**Mefv Pyrin in Mus musculus [Q9JJ26]**

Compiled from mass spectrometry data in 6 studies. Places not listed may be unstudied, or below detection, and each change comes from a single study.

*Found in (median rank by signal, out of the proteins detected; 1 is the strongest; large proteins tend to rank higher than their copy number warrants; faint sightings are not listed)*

  spinal cord macrophages — rank 2200 of 8400 (1 study)
  bone marrow inflammatory monocytes — rank 3400 of 6700 (1 study)
  AML cells — rank 3200 of 5600 (1 study)
  lung neutrophils — rank 2900 of 4200 (1 study)

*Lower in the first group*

  Compound 27 Elovl1 inhibitor (7 days) vs vehicle [membrane fraction of bone marrow cells from INR leukemic mice co-cultured with bone marrow endothelial cells]: 1.6x (n=3)
  imiquimod with vehicle gel vs vehicle gel only [back skin of adult mice]: quantified only in vehicle control (n=6)